**Threonine synthase (thrC) in Pseudomonas aeruginosa**

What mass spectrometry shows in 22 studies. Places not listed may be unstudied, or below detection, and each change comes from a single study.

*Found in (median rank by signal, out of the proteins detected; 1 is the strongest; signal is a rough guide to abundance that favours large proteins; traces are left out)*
* cultured cells (Pseudomonas aeruginosa with Pseudomonas phage phiKZ)  #350 of 3000 (2 studies, 280 to 420)
* cultured cells (Pseudomonas aeruginosa with Pseudomonas phage WCHPA-P1)  #430 of 3400 (1 study)
* cultured cells  #420 of 2700 (16 studies, middle half 300 to 560)
* intracellular in epithelial cells (Pseudomonas aeruginosa with Homo sapiens)  #660 of 4200 (1 study)

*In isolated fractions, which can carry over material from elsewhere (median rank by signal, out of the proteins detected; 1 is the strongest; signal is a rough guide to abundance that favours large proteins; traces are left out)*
* cultured cells, cell surface  #180 of 930 (1 study)
* cultured cells, soluble fraction  #420 of 2200 (1 study)
* cultured cells, extracellular vesicles  #490 of 1800 (1 study)
* cultured cells, membranes  #810 of 3600 (1 study)

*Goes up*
* nutrient-replete growth vs 48 h nitrogen starvation [Pseudomonas aeruginosa UCBPP-PA14 cells in MOPS minimal medium]: 2.6-fold (n=4)

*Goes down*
* carbenicillin (4 h) vs untreated 4 h control [Pseudomonas aeruginosa clinical isolate LESB58 grown in cation-adjusted Mueller-Hinton broth]: 1.6-fold (n=4)